yopS SPbeta prophage-derived uncharacterized HTH-type transcriptional regulator YopS, Bacillus subtilis [O34766]

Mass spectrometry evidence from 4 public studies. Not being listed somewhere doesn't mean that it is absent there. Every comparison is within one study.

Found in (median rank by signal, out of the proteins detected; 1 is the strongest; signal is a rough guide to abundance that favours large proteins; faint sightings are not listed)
- spores and germinating cells [rank 790 of 1500 (1 study)]
- cultured cells [rank 1100 of 2000 (2 studies, 820 to 1500)]

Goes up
- pellicle biofilm of Bacillus subtilis NCIB 3610 | 20 h vs 8 h of biofilm growth | 1.9× (n=3)
- pellicle biofilm of Bacillus subtilis NCIB 3610 | 32 h vs 8 h of biofilm growth | 3.9× (n=3)

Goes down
- Bacillus subtilis cultures grown in LB medium at 37 °C | 60 min at 54 °C vs before heat shock, wild type | 4.2× (n=3)